## Danio rerio Leucyl-cystinyl aminopeptidase (lnpep)

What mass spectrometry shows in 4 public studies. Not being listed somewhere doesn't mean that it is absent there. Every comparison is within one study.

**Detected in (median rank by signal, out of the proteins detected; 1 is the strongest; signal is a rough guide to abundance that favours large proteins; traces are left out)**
  ventricle [rank 1300 of 5000 (1 study)]
  atrium [rank 1600 of 5300 (1 study)]
  PAC2 cells [rank 2400 of 6400 (1 study)]
  liver [rank 3500 of 5200 (1 study)]
  larval trunk [rank 3700 of 5700 (1 study)]

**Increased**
  day 28 (late stationary phase) vs day 4 (early exponential phase), in zebrafish PAC2 embryonic cell line cultured cells: 2.3× (n=3)
  day 18 (early stationary phase) vs day 7 (mid-exponential phase), in zebrafish PAC2 embryonic cell line cultured cells: 2× (n=3)